Title: Canis lupus SEPTIN7 (Septin 7)

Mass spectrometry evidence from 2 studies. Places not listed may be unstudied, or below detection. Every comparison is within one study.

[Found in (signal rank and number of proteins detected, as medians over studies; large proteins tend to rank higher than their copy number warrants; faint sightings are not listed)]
- endothelial colony-forming cells: no. 450 of 7200 (1 study)

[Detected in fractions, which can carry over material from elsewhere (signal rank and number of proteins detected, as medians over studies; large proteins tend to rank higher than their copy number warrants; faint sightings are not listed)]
- distal colon, mucus: no. 850 of 3600 (1 study)
- jejunum, mucus: no. 920 of 3500 (1 study)
- duodenum, mucus: no. 970 of 3300 (1 study)